== Human serum proteins after one freeze-thaw cycle versus never-frozen serum from the same patients ==

Serum from each patient was split: one portion was digested immediately without freezing, while the rest was stored in liquid nitrogen for months and thawed once before identical processing. Freezing and thawing can denature, aggregate or precipitate proteins, which may change how well they are recovered and measured. This matters for biomarker studies, which often rely on stored biobank samples.

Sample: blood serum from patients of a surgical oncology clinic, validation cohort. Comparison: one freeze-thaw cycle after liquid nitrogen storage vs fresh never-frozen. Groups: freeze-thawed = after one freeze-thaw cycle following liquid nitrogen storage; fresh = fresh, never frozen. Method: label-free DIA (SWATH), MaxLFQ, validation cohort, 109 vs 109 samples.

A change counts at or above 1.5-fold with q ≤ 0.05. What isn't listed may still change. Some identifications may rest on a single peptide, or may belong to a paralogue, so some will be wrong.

Of 244 proteins compared, none was higher and 2 lower in “freeze-thawed” than in “fresh”.

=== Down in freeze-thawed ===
VWF: 2.1×, 96/109 agree; DBH: 1.9×, 81/109 agree.

Von Willebrand factor, a very large multimeric glycoprotein, and dopamine beta-hydroxylase were lower after thawing; large multimeric proteins are plausible candidates for loss through aggregation. Because fresh and thawed aliquots were necessarily digested and run at different times, processing time is part of this comparison. The changes are modest relative to the differences between patients.